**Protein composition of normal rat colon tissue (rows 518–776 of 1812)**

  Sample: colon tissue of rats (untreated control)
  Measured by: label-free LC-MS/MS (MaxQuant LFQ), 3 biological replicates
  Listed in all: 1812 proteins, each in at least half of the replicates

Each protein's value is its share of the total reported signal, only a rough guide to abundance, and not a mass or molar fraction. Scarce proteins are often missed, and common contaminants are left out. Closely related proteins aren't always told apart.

rank	symbol	amount (%)
518	Rpl4	0.017
519	Comt	0.017
520	Copb1	0.017
521	Cat	0.017
522	Serpina3k	0.017
523	Capza1	0.017
524	Arpc5	0.017
525	Zyx	0.016
526	Ptges3	0.016
527	Atp5me	0.016
528	Rpl10	0.016
529	Aldh1l1	0.016
530	Capg	0.016
531	Ak3	0.016
532	Map4	0.016
533	Ddost	0.016
534	Dlat	0.016
535	Ap2b1	0.016
536	Nmes1	0.016
537	Rab14	0.016
538	Anxa7	0.016
539	Cp	0.016
540	Mapk3	0.016
541	Rps14	0.016
542	Cox6a1	0.016
543	Myo1a	0.016
544	Serpinb5	0.016
545	Emilin1	0.016
546	Nono	0.016
547	Psma1	0.016
548	Eef1b2	0.016
549	Ndufa10	0.015
550	Npepps	0.015
551	Syncrip	0.015
552	Khsrp	0.015
553	Snrpd3	0.015
554	Myo1d	0.015
555	Cyb5r3	0.015
556	Copg1	0.015
557	Cavin3	0.015
558	Twf1	0.015
559	Grn	0.015
560	S100a11	0.015
561	Mpst	0.015
562	Bcat2	0.015
563	Cd81	0.015
564	Pcca	0.015
565	Gsdmc	0.015
566	Maoa	0.015
567	Idh3g	0.015
568	Anp32b	0.015
569	Kank2	0.015
570	Pccb	0.015
571	Pls1	0.015
572	Lrrc59	0.015
573	Rras	0.015
574	Rps18	0.014
575	Hsd11b2	0.014
576	Apoa1	0.014
577	Rpl7a	0.014
578	Atp5mf	0.014
579	Dlst	0.014
580	Serpina1	0.014
581	Ehd4	0.014
582	Ddx1	0.014
583	Arcn1	0.014
584	Cavin2	0.014
585	Trim28	0.014
586	Pc	0.014
587	Rpl30	0.014
588	Set	0.014
589	Gne	0.014
590	Oat	0.014
591	Hspb6	0.014
592	Mtpn	0.014
593	Serpinb1a	0.014
594	Niban1	0.014
595	Rps21	0.014
596	Psmb1	0.014
597	Cd9	0.014
598	Ap2a2	0.014
599	Rps7	0.014
600	Ctsc	0.014
601	Naca	0.013
602	Rps13	0.013
603	Atp2a3	0.013
604	Mptx1	0.013
605	Svil	0.013
606	Lmnb2	0.013
607	Sfn	0.013
608	Ahcyl2	0.013
609	Lrpprc	0.013
610	Rab2a	0.013
611	Capns1	0.013
612	Etfdh	0.013
613	Sdhb	0.013
614	Banf1	0.013
615	Cog5	0.013
616	Rps20	0.013
617	Ybx1	0.013
618	Cstb	0.013
619	Casp1	0.013
620	Dhx9	0.013
621	Srsf2	0.013
622	Itga5	0.013
623	Mfap5	0.013
624	Prkar2a	0.013
625	Arpc3	0.013
626	LOC681410	0.013
627	Nedd4	0.013
628	Ranbp1	0.013
629	Blvrb	0.013
630	Sec31a	0.013
631	Anxa8	0.013
632	Lonp1	0.013
633	Uqcrh	0.013
634	Ppp1r12b	0.013
635	Gpx1	0.013
636	Arf4	0.013
637	Kng1	0.013
638	Tgfb1i1	0.013
639	Parva	0.013
640	Acadvl	0.012
641	Cryab	0.012
642	Rps17	0.012
643	Rps11	0.012
644	Erp44	0.012
645	Nucb1	0.012
646	Pdlim5	0.012
647	Hsd17b4	0.012
648	Aldh3a2	0.012
649	Dctn2	0.012
650	Gss	0.012
651	Hdlbp	0.012
652	Fbln1	0.012
653	Tmed10	0.012
654	Sult1b1	0.012
655	Akr1b8	0.012
656	Rps16	0.012
657	Rab1A	0.012
658	Vps35	0.012
659	Srsf7	0.012
660	Pepd	0.012
661	Rlc-a	0.012
662	Txnl1	0.012
663	St13	0.012
664	Cfl2	0.012
665	P20759	0.012
666	Slc25a24	0.012
667	Usp5	0.012
668	Tuba1c	0.012
669	Hyou1	0.012
670	Eif2s3	0.012
671	Rab5c	0.012
672	Hdgf	0.012
673	C1qbp	0.012
674	Tpd52	0.011
675	Rsu1	0.011
676	Psma4	0.011
677	Rpl18a	0.011
678	Rps27	0.011
679	Serbp1	0.011
680	Pafah1b1	0.011
681	Erh	0.011
682	Actr1b	0.011
683	Ehd1	0.011
684	Tubb6	0.011
685	Tppp3	0.011
686	Hprt1	0.011
687	Pmm2	0.011
688	Cox7a2	0.011
689	Prpf19	0.011
690	Got1	0.011
691	Glo1	0.011
692	Txnrd1	0.011
693	Cbx3	0.011
694	Prkcsh	0.011
695	Lamb1	0.011
696	Slc25a10	0.011
697	Aifm1	0.011
698	Ptpn6	0.011
699	Rps15a	0.011
700	Pitpna	0.011
701	Atp5mg	0.011
702	Xdh	0.011
703	Ndufb8	0.011
704	Atp6v1a	0.011
705	Akr1c15	0.011
706	Mapre1	0.011
707	Rpl23a	0.011
708	Cpq	0.011
709	Ddx17	0.011
710	Cmas	0.011
711	Qdpr	0.011
712	Sucla2	0.011
713	Hnrnpul2	0.011
714	Akr7a3	0.01
715	Clic4	0.01
716	Ndufs2	0.01
717	Fus	0.01
718	Scpep1	0.01
719	Macroh2a1	0.01
720	Xpo1	0.01
721	Uap1	0.01
722	Eif3a	0.01
723	Eci1	0.01
724	Ndufs3	0.01
725	Rpl23	0.01
726	Pycard	0.01
727	Psmd1	0.01
728	Capn1	0.01
729	Kif5b	0.01
730	Sub1	0.01
731	Abracl	0.01
732	Dmd	0.01
733	Lims2	0.01
734	Mfap4	0.01
735	Psma2	0.0099
736	Ttc38	0.0099
737	Rps10	0.0099
738	Rpl15	0.0099
739	Mat2a	0.0099
740	Glb1	0.0098
741	Dars1	0.0098
742	Pgls	0.0097
743	Matr3	0.0097
744	Nid2	0.0097
745	H1-0	0.0096
746	Rad23b	0.0095
747	Ctsa	0.0094
748	Ndufv2	0.0094
749	Acadm	0.0094
750	Psmc3	0.0094
751	Itpa	0.0094
752	Septin9	0.0093
753	Myadm	0.0093
754	Sf3b3	0.0093
755	Dctn1	0.0093
756	Acsl1	0.0092
757	Eif2s1	0.0092
758	Gng12	0.0092
759	Tm9sf4	0.0092
760	Eif6	0.0092
761	Ndufb10	0.0092
762	U2af2	0.0092
763	Nutf2	0.0091
764	Pdcd4	0.0091
765	Rps28	0.0091
766	Col5a1	0.0091
767	Sec13	0.0091
768	Eif4a3	0.0091
769	Rpl13	0.0091
770	Sh3bgrl3	0.009
771	Naga	0.009
772	Acot2/Acot1	0.009
773	Plin4	0.0089
774	Ddah1	0.0089
775	Mcam	0.0089
776	Psmd2	0.0089